Rhizobium favelukesii rplC (50S ribosomal protein L3)

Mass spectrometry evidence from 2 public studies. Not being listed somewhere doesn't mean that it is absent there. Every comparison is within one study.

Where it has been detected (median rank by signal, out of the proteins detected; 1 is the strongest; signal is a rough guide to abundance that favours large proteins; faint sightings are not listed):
  cultured cells; rank 38 of 3300 (1 study)

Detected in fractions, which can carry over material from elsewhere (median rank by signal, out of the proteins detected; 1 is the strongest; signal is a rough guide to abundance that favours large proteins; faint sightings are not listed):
  cultured cells, membranes; rank 32 of 2800 (1 study)
  cultured cells, cytosol; rank 99 of 1800 (1 study)
  cultured cells, culture medium; rank 270 of 1000 (1 study)